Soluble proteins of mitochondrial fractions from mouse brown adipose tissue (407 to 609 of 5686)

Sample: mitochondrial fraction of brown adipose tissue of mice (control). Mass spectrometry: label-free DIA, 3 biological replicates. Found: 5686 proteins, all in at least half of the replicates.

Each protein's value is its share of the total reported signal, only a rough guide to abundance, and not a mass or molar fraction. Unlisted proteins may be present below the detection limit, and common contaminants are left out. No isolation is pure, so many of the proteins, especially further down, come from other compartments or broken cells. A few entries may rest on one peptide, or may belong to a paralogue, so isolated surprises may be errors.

Annexin A3 (Anxa3) [O35639]: 340 ppm; Sodium/potassium-transporting ATPase subunit beta-3 (Atp1b3) [P97370]: 340 ppm, known location: apical cell membrane and basolateral cell membrane; ER membrane protein complex subunit 4 (Emc4) [Q9CZX9]: 340 ppm, known location: endoplasmic reticulum; Mitochondrial antiviral-signaling protein (Mavs) [Q8VCF0]: 340 ppm, known location: mitochondrion and peroxisome; Glycogen phosphorylase, liver form (Pygl) [Q9ET01]: 330 ppm, known location: cytoplasm and cytosol; Creatine kinase M-type (Ckm) [P07310]: 330 ppm, known location: cytoplasm; Superoxide dismutase [Cu-Zn] (Sod1) [P08228]: 330 ppm, known location: cytoplasm and nucleus; Peptidyl-prolyl cis-trans isomerase FKBP2 (Fkbp2) [P45878]: 330 ppm, known location: endoplasmic reticulum; Mitochondrial thiamine pyrophosphate carrier (Slc25a19) [Q9DAM5]: 330 ppm, known location: mitochondrion.
Acyl-coenzyme A synthetase ACSM3, mitochondrial (Acsm3) [Q3UNX5]: 330 ppm, known location: mitochondrion; Sodium/potassium-transporting ATPase subunit beta-1 (Atp1b1) [P14094]: 330 ppm, known location: cell membrane and apical cell membrane; Basigin (Bsg) [P18572]: 330 ppm, known location: cell membrane and photoreceptor inner segment; Large ribosomal subunit protein eL6 (Rpl6) [P47911]: 320 ppm, known location: cytoplasm and cytosol; [Pyruvate dehydrogenase (acetyl-transferring)] kinase isozyme 2, mitochondrial (Pdk2) [Q9JK42]: 320 ppm, known location: mitochondrion; Cell division control protein 42 homolog (Cdc42) [P60766]: 320 ppm, known location: cell membrane and midbody; Large ribosomal subunit protein uL15m (Mrpl15) [Q9CPR5]: 320 ppm, known location: mitochondrion; Small ribosomal subunit protein eS8 (Rps8) [P62242]: 320 ppm, known location: cytoplasm and membrane; Mitochondrial import inner membrane translocase subunit Tim9 (Timm9) [Q9WV98]: 320 ppm, known location: mitochondrion.
Stromal interaction molecule 1 (Stim1) [P70302]: 320 ppm, known location: cell membrane and endoplasmic reticulum; Proton-coupled amino acid transporter 2 (Slc36a2) [Q8BHK3]: 320 ppm, known location: cell membrane and endoplasmic reticulum; Phenylalanine--tRNA ligase beta subunit (Farsb) [Q9WUA2]: 320 ppm, known location: cytoplasm; Transmembrane protein 143 (Tmem143) [Q8VD26]: 320 ppm, known location: membrane; NADH-ubiquinone oxidoreductase chain 4 (Mtnd4) [P03911]: 320 ppm, known location: mitochondrion; Peptidyl-prolyl cis-trans isomerase F, mitochondrial (Ppif) [Q99KR7]: 320 ppm, known location: mitochondrion; Membrane-associated progesterone receptor component 2 (Pgrmc2) [Q80UU9]: 320 ppm, known location: membrane and nucleus; Adenylate kinase 2, mitochondrial (Ak2) [Q9WTP6]: 310 ppm, known location: mitochondrion; Small ribosomal subunit protein uS15 (Rps13) [P62301]: 310 ppm, known location: cytoplasm and nucleus.
COX assembly mitochondrial protein homolog (Cmc1) [Q9CPZ8]: 310 ppm, known location: mitochondrion; Toll-like receptor 13 (Tlr13) [Q6R5N8]: 310 ppm, known location: endosome membrane; Protein FAM162A (Fam162a) [Q9D6U8]: 310 ppm, known location: mitochondrion; Diacylglycerol O-acyltransferase 1 (Dgat1) [Q9Z2A7]: 310 ppm, known location: endoplasmic reticulum; Methylthioribose-1-phosphate isomerase (Mri1) [Q9CQT1]: 310 ppm, known location: cytoplasm and nucleus; Mitochondrial import inner membrane translocase subunit Tim23 (Timm23) [A0A2I3BS49]: 310 ppm; Galectin-1 (Lgals1) [P16045]: 310 ppm, known location: secreted and extracellular space; Mitochondrial fission 1 protein (Fis1) [Q9CQ92]: 310 ppm, known location: mitochondrion and peroxisome; Transmembrane protein 65 (Tmem65) [Q4VAE3]: 310 ppm, known location: cell membrane and mitochondrion.
Peroxiredoxin-2 (Prdx2) [Q61171]: 300 ppm, known location: cytoplasm; Large ribosomal subunit protein P1 (Rplp1) [P47955]: 300 ppm; Inorganic pyrophosphatase 2, mitochondrial (Ppa2) [Q91VM9]: 300 ppm, known location: mitochondrion; Small ribosomal subunit protein mS39 (Ptcd3) [Q14C51]: 300 ppm, known location: mitochondrion; Phosphoglycerate kinase 1 (Pgk1) [P09411]: 300 ppm, known location: cytoplasm and cytosol; Glycine cleavage system H protein, mitochondrial (Gcsh) [Q91WK5]: 300 ppm, known location: mitochondrion; Guanine nucleotide-binding protein G(s) subunit alpha isoforms short (Gnas) [P63094]: 300 ppm, known location: cell membrane; Mitochondrial import receptor subunit TOM40 homolog (Tomm40) [Q9QYA2]: 300 ppm, known location: mitochondrion; Ras-related C3 botulinum toxin substrate 1 (Rac1) [P63001]: 300 ppm, known location: cell membrane and melanosome.
NAD(P)H-hydrate epimerase (Naxe) [Q8K4Z3]: 300 ppm, known location: mitochondrion and secreted; Enoyl-CoA hydratase domain-containing protein 3, mitochondrial (Echdc3) [Q9D7J9]: 300 ppm, known location: mitochondrion; Thyroid hormone-inducible hepatic protein (Thrsp) [Q62264]: 300 ppm, known location: nucleus and cytoplasm; Phosphatidate phosphatase (Lpin1) [A0A5F8MQ53]: 300 ppm; Phosphoglycerate mutase 1 (Pgam1) [Q9DBJ1]: 300 ppm; ATP synthase peripheral stalk subunit F6, mitochondrial (Atp5pf) [P97450]: 300 ppm, known location: mitochondrion; Polyadenylate-binding protein 1 (Pabpc1) [P29341]: 300 ppm, known location: cytoplasm and stress granule; Small ribosomal subunit protein eS1 (Rps3a) [P97351]: 300 ppm, known location: cytoplasm and nucleus; Neutral alpha-glucosidase AB (Ganab) [Q8BHN3]: 300 ppm, known location: endoplasmic reticulum and Golgi.
Cytoplasmic dynein 1 heavy chain 1 (Dync1h1) [Q9JHU4]: 300 ppm, known location: cytoplasm and cytoskeleton; EH domain-containing protein 4 (Ehd4) [Q9EQP2]: 300 ppm, known location: early endosome membrane and recycling endosome membrane; Major vault protein (Mvp) [Q9EQK5]: 300 ppm, known location: cytoplasm and nucleus; Acyl-coenzyme A thioesterase 9, mitochondrial (Acot9) [Q9R0X4]: 290 ppm, known location: mitochondrion; Tubulin alpha-4A chain (Tuba4a) [P68368]: 290 ppm, known location: cytoplasm and cytoskeleton; NADH dehydrogenase [ubiquinone] 1 alpha subcomplex assembly factor 2 (Ndufaf2) [Q59J78]: 290 ppm, known location: mitochondrion; Large ribosomal subunit protein uL5 (Rpl11) [Q9CXW4]: 290 ppm, known location: nucleus and nucleolus; Thiosulfate sulfurtransferase (Tst) [P52196]: 290 ppm, known location: mitochondrion; Ras-related protein Rab-11B (Rab11b) [P46638]: 290 ppm, known location: recycling endosome membrane and cytoplasmic vesicle.
ATP-dependent clpX-like chaperone, mitochondrial (Clpx) [Q9JHS4]: 290 ppm, known location: mitochondrion; Acetyl-coenzyme A synthetase 2-like, mitochondrial (Acss1) [Q99NB1]: 290 ppm, known location: mitochondrion; Required for meiotic nuclear division protein 1 homolog (Rmnd1) [Q8CI78]: 290 ppm, known location: mitochondrion; Large ribosomal subunit protein uL4m (Mrpl4) [Q9DCU6]: 290 ppm, known location: mitochondrion; Cytochrome c oxidase assembly factor 3 homolog, mitochondrial (Coa3) [Q9D2R6]: 290 ppm, known location: mitochondrion; Small ribosomal subunit protein eS7 (Rps7) [P62082]: 290 ppm, known location: cytoplasm and cytoskeleton; Polymerase delta-interacting protein 2 (Poldip2) [Q91VA6]: 290 ppm, known location: mitochondrion and nucleus; CDGSH iron-sulfur domain-containing protein 2 (Cisd2) [Q9CQB5]: 280 ppm, known location: endoplasmic reticulum and mitochondrion; Calnexin (Canx) [P35564]: 280 ppm, known location: endoplasmic reticulum and mitochondrion.
Transmembrane emp24 domain-containing protein 10 (Tmed10) [Q9D1D4]: 280 ppm, known location: endoplasmic reticulum and Golgi; 6-phosphogluconate dehydrogenase, decarboxylating (Pgd) [Q9DCD0]: 280 ppm, known location: cytoplasm; Mitochondrial import inner membrane translocase subunit Tim8 A (Timm8a1) [Q9WVA2]: 280 ppm, known location: mitochondrion; Small ribosomal subunit protein eS4 (Rps4x) [P62702]: 280 ppm, known location: cytoplasm and nucleus; Protein canopy homolog 2 (Cnpy2) [Q9QXT0]: 280 ppm, known location: endoplasmic reticulum; Endoplasmic reticulum resident protein 29 (Erp29) [P57759]: 280 ppm, known location: endoplasmic reticulum and melanosome; Transforming protein RhoA (Rhoa) [Q9QUI0]: 280 ppm, known location: cell membrane and cytoplasm; Large ribosomal subunit protein eL13 (Rpl13) [P47963]: 280 ppm, known location: cytoplasm; Small ribosomal subunit protein bS21m (Mrps21) [P58059]: 280 ppm, known location: mitochondrion.
GDH/6PGL endoplasmic bifunctional protein (H6pd) [Q8CFX1]: 280 ppm, known location: endoplasmic reticulum; Glucose-6-phosphate 1-dehydrogenase X (G6pdx) [Q00612]: 280 ppm, known location: cytoplasm and cytosol; Large ribosomal subunit protein uL11m (Mrpl11) [Q9CQF0]: 280 ppm, known location: mitochondrion; Acetyl-CoA carboxylase 2 (Acacb) [E9Q4Z2]: 270 ppm, known location: mitochondrion; Stomatin-like protein 2, mitochondrial (Stoml2) [Q99JB2]: 270 ppm, known location: cell membrane and mitochondrion; Guanine nucleotide-binding protein G(q) subunit alpha (Gnaq) [P21279]: 270 ppm, known location: cell membrane and Golgi; Thioredoxin-related transmembrane protein 2 (Tmx2) [Q9D710]: 270 ppm, known location: endoplasmic reticulum and mitochondrion; Hypoxia up-regulated protein 1 (Hyou1) [Q9JKR6]: 270 ppm, known location: endoplasmic reticulum; Phospholemman (Fxyd1) [Q9Z239]: 270 ppm, known location: cell membrane and sarcolemma.
Copine-8 (Cpne8) [Q9DC53]: 270 ppm; Putative lipid scramblase CLPTM1 (Clptm1) [Q8VBZ3]: 270 ppm, known location: membrane; Sideroflexin-5 (Sfxn5) [Q925N0]: 270 ppm, known location: mitochondrion; MICOS complex subunit Mic10 (Micos10) [Q7TNS2]: 270 ppm, known location: mitochondrion; Serine protease inhibitor A3K (Serpina3k) [A0A0R4J0I1]: 270 ppm; Small ribosomal subunit protein eS6 (Rps6) [P62754]: 270 ppm, known location: cytoplasm and nucleus; Prenylcysteine oxidase 1 (Pcyox1) [Q9CQF9]: 270 ppm, known location: lysosome; Ester hydrolase C11orf54 homolog (Q91V76): 270 ppm, known location: nucleus and cytoplasm; Complex I assembly factor TIMMDC1, mitochondrial (Timmdc1) [Q8BUY5]: 270 ppm, known location: mitochondrion.
Annexin A11 (Anxa11) [P97384]: 270 ppm, known location: cytoplasm and melanosome; Intermembrane lipid transfer protein VPS13C (Vps13c) [Q8BX70]: 270 ppm, known location: mitochondrion and lipid droplet; Transmembrane emp24 domain-containing protein 5 (Tmed5) [Q9CXE7]: 260 ppm, known location: endoplasmic reticulum and Golgi; Large ribosomal subunit protein uL18 (Rpl5) [P47962]: 260 ppm, known location: cytoplasm and nucleus; AFG1-like ATPase (Afg1l) [Q3V384]: 260 ppm, known location: mitochondrion; Ubiquitin-like FUBI-ribosomal protein eS30 fusion protein (Fau) [P62862]: 260 ppm, known location: nucleus and cytoplasm; Mitochondrial coenzyme A transporter SLC25A42 (Slc25a42) [Q8R0Y8]: 260 ppm, known location: mitochondrion; Sterol-4-alpha-carboxylate 3-dehydrogenase, decarboxylating (Nsdhl) [Q9R1J0]: 260 ppm, known location: endoplasmic reticulum and lipid droplet; Small ribosomal subunit protein eS12 (Rps12) [P63323]: 260 ppm, known location: nucleus and nucleolus.
NAD(P)H oxidoreductase RTN4IP1, mitochondrial (Rtn4ip1) [Q924D0]: 260 ppm, known location: mitochondrion; Zinc finger protein 692 (Znf692) [Q3U381]: 260 ppm, known location: nucleus; Phospholipase B-like 1 (Plbd1) [Q8VCI0]: 260 ppm, known location: lysosome; Large ribosomal subunit protein mL65 (Mrps30) [Q9D0G0]: 260 ppm, known location: mitochondrion; Prosaposin (Psap) [E9PZ00]: 260 ppm; Ankyrin-1 (Ank1) [Q02357]: 260 ppm, known location: cytoplasm and cytoskeleton; Glycerol-3-phosphate acyltransferase 1, mitochondrial (Gpam) [Q61586]: 260 ppm, known location: mitochondrion; Large ribosomal subunit protein eL38 (Rpl38) [Q9JJI8]: 260 ppm, known location: cytoplasm; O-phosphoseryl-tRNA(Sec) selenium transferase (Sepsecs) [Q6P6M7]: 250 ppm, known location: cytoplasm.
OCIA domain-containing protein 1 (Ociad1) [Q9CRD0]: 250 ppm, known location: endosome; Mitochondrial import receptor subunit TOM70 (Tomm70) [Q9CZW5]: 250 ppm, known location: mitochondrion; Clathrin heavy chain 1 (Cltc) [Q68FD5]: 250 ppm, known location: cytoplasmic vesicle membrane and membrane; Prolargin (Prelp) [Q9JK53]: 250 ppm, known location: secreted and extracellular space; Vesicular integral-membrane protein VIP36 (Lman2) [Q9DBH5]: 250 ppm, known location: Golgi; Citrate synthase (Csl) [Q80X68]: 250 ppm; Large ribosomal subunit protein uL23m (Mrpl23) [O35972]: 250 ppm, known location: mitochondrion; NADH-cytochrome b5 reductase 3 (Cyb5r3) [Q9DCN2]: 250 ppm, known location: endoplasmic reticulum and mitochondrion; Large ribosomal subunit protein eL18 (Rpl18) [P35980]: 250 ppm, known location: cytoplasm and cytosol.
Creatine kinase U-type, mitochondrial (Ckmt1) [P30275]: 250 ppm, known location: mitochondrion; Mitochondrial import inner membrane translocase subunit Tim13 (Timm13) [P62075]: 240 ppm, known location: mitochondrion; Rho GTPase-activating protein 1 (Arhgap1) [Q5FWK3]: 240 ppm, known location: cytoplasm; ATP-dependent RNA helicase DDX3X (Ddx3x) [Q62167]: 240 ppm, known location: cell membrane and nucleus; Transmembrane emp24 domain-containing protein 9 (Tmed9) [Q99KF1]: 240 ppm, known location: endoplasmic reticulum and Golgi; Transmembrane protein 256 (Tmem256) [Q5F285]: 240 ppm, known location: membrane; Progranulin (Grn) [P28798]: 240 ppm, known location: secreted and lysosome; Ras-related protein Rab-18 (Rab18) [P35293]: 240 ppm, known location: endoplasmic reticulum and Golgi; Phosphatidylserine decarboxylase proenzyme, mitochondrial (Pisd) [Q8BSF4]: 240 ppm, known location: mitochondrion and cytoplasm.
Serine/arginine repetitive matrix protein 2 (Srrm2) [Q8BTI8]: 240 ppm, known location: nucleus; Proteasome activator complex subunit 1 (Psme1) [P97371]: 240 ppm; Acyl-CoA dehydrogenase family member 10 (Acad10) [Q8K370]: 240 ppm; Transmembrane emp24 domain-containing protein 4 (Tmed4) [Q8R1V4]: 240 ppm, known location: endoplasmic reticulum; Tartrate-resistant acid phosphatase type 5 (Acp5) [Q05117]: 240 ppm, known location: lysosome; Band 4.1-like protein 2 (Epb41l2) [O70318]: 240 ppm, known location: cytoplasm and cytoskeleton; Serine/threonine-protein phosphatase 2A catalytic subunit alpha isoform (Ppp2ca) [P63330]: 240 ppm, known location: cytoplasm and nucleus; Cell surface glycoprotein MUC18 (Mcam) [Q8R2Y2]: 240 ppm, known location: membrane; Myelin peripheral protein (Mpz) [A0A5F8MPM4]: 240 ppm.
Neurexophilin and PC-esterase domain family, member 5 (Nxpe5) [E0CX47]: 240 ppm; Armadillo repeat-containing protein 1 (Armc1) [Q9D7A8]: 230 ppm, known location: cytoplasm and mitochondrion; Ras-related protein Rap-1A (Rap1a) [P62835]: 230 ppm, known location: cell membrane and cell junction; Extended synaptotagmin-1 (Esyt1) [Q3U7R1]: 230 ppm, known location: endoplasmic reticulum and cell membrane; Vesicle-associated membrane protein-associated protein B (Vapb) [Q9QY76]: 230 ppm, known location: endoplasmic reticulum; sn-1-specific diacylglycerol lipase ABHD11 (Abhd11) [Q8K4F5]: 230 ppm, known location: mitochondrion; Kelch domain-containing protein 7A (Klhdc7a) [A2APT9]: 230 ppm, known location: membrane; 1-acyl-sn-glycerol-3-phosphate acyltransferase gamma (Agpat3) [Q9D517]: 230 ppm, known location: endoplasmic reticulum and nucleus; Phosphoenolpyruvate carboxykinase, cytosolic [GTP] (Pck1) [Q9Z2V4]: 230 ppm, known location: cytoplasm and cytosol.
Glucosidase 2 subunit beta (Prkcsh) [O08795]: 230 ppm, known location: endoplasmic reticulum; ADP-ribose glycohydrolase MACROD1 (Macrod1) [Q922B1]: 230 ppm, known location: nucleus; Predicted gene 20441 (Gm20441) [G3UYJ7]: 230 ppm; Electron transfer flavoprotein regulatory factor 1 (Etfrf1) [Q91V16]: 230 ppm, known location: mitochondrion; Large ribosomal subunit protein uL16m (Mrpl16) [Q99N93]: 230 ppm, known location: mitochondrion; NADH-ubiquinone oxidoreductase chain 1 (Mtnd1) [P03888]: 230 ppm, known location: mitochondrion; Caprin-1 (Caprin1) [Q60865]: 230 ppm, known location: cytoplasm and cytoplasmic ribonucleoprotein granule; Copine-1 (Cpne1) [Q8C166]: 230 ppm, known location: nucleus and cytoplasm; Ras-related protein Rab-14 (Rab14) [Q91V41]: 230 ppm, known location: recycling endosome and early endosome membrane.
Metalloreductase STEAP4 (Steap4) [Q923B6]: 230 ppm, known location: cell membrane and Golgi; Ferroptosis suppressor protein 1 (Aifm2) [Q8BUE4]: 220 ppm, known location: lipid droplet and cell membrane; Mitoguardin 2 (Miga2) [Q8BK03]: 220 ppm, known location: mitochondrion; Derlin-1 (Derl1) [Q99J56]: 220 ppm, known location: endoplasmic reticulum; Methanethiol oxidase (Selenbp1) [P17563]: 220 ppm, known location: nucleus and cytoplasm; Phosphatidylethanolamine-binding protein 1 (Pebp1) [P70296]: 220 ppm, known location: cytoplasm; Large ribosomal subunit protein uL29m (Mrpl47) [Q8K2Y7]: 220 ppm, known location: mitochondrion; Sec1 family domain-containing protein 1 (Scfd1) [Q8BRF7]: 220 ppm, known location: cytoplasm and endoplasmic reticulum; Macrophage mannose receptor 1 (Mrc1) [Q61830]: 220 ppm, known location: endosome membrane and cell membrane.
Heterogeneous nuclear ribonucleoprotein K (Hnrnpk) [B2M1R6]: 220 ppm; Coatomer subunit alpha (Copa) [Q8CIE6]: 220 ppm, known location: cytoplasm and Golgi; Ubiquinol-cytochrome c reductase complex assembly factor 1 (Uqcc1) [Q9CWU6]: 220 ppm, known location: mitochondrion and cytoplasmic vesicle; Holocytochrome c-type synthase (Hccs) [P53702]: 220 ppm, known location: mitochondrion and membrane; Triosephosphate isomerase (Tpi1) [P17751]: 220 ppm, known location: cytoplasm; Sodium/potassium-transporting ATPase subunit alpha-1 (Atp1a1) [Q8VDN2]: 220 ppm, known location: cell membrane and basolateral cell membrane; Oligosaccharyltransferase complex subunit OSTC (Ostc) [Q78XF5]: 220 ppm, known location: endoplasmic reticulum and membrane; Eukaryotic translation initiation factor 6 (Eif6) [O55135]: 220 ppm, known location: cytoplasm and nucleus; Tubulin beta-3 chain (Tubb3) [Q9ERD7]: 220 ppm, known location: cytoplasm and cytoskeleton.
Gene model 561, (NCBI) (Smim26) [Q3V460]: 220 ppm; Membrane-associated progesterone receptor component 1 (Pgrmc1) [O55022]: 220 ppm, known location: microsome membrane and endoplasmic reticulum; Small ribosomal subunit protein eS27-like (Rps27l) [Q6ZWY3]: 220 ppm; Small ribosomal subunit protein uS14 (Rps29) [P62274]: 210 ppm, known location: cytoplasm and cytosol; Elongation factor 1-delta (Eef1d) [P57776]: 210 ppm, known location: nucleus; Vacuolar protein sorting-associated protein 35 (Vps35) [Q9EQH3]: 210 ppm, known location: cytoplasm and membrane; Ras-related protein Rab-5C (Rab5c) [P35278]: 210 ppm, known location: cell membrane and early endosome membrane; Mitochondrial Rho GTPase 2 (Rhot2) [Q8JZN7]: 210 ppm, known location: mitochondrion; Large ribosomal subunit protein eL8 (Rpl7a) [P12970]: 210 ppm, known location: cytoplasm.
3-mercaptopyruvate sulfurtransferase (Mpst) [Q99J99]: 210 ppm, known location: cytoplasm and mitochondrion; Poly(A) RNA polymerase, mitochondrial (Mtpap) [Q9D0D3]: 210 ppm, known location: cytoplasm and mitochondrion; Elongation factor 2 (Eef2) [P58252]: 210 ppm, known location: cytoplasm and nucleus; Glutaryl-CoA dehydrogenase, mitochondrial (Gcdh) [Q60759]: 210 ppm, known location: mitochondrion; Aldo-keto reductase family 1, member B10 (aldose reductase) (Akr1b10) [D3Z494]: 210 ppm; Aflatoxin B1 aldehyde reductase member 2 (Akr7a2) [Q8CG76]: 210 ppm, known location: mitochondrion and Golgi; V-type proton ATPase subunit B, brain isoform (Atp6v1b2) [P62814]: 210 ppm, known location: apical cell membrane and melanosome; Lysosomal acid glucosylceramidase (Gba1) [P17439]: 210 ppm, known location: lysosome; Succinate-semialdehyde dehydrogenase, mitochondrial (Aldh5a1) [Q8BWF0]: 210 ppm, known location: mitochondrion.
Caveolin (Cav1) [D3Z0J2]: 210 ppm; Protein S100-A10 (S100a10) [P08207]: 210 ppm; Coatomer subunit delta (Arcn1) [Q5XJY5]: 210 ppm, known location: cytoplasm and Golgi; Aspartyl/asparaginyl beta-hydroxylase (Asph) [Q8BSY0]: 210 ppm, known location: endoplasmic reticulum and sarcoplasmic reticulum membrane; Dipeptidase 1 (Dpep1) [P31428]: 210 ppm, known location: apical cell membrane and cell projection.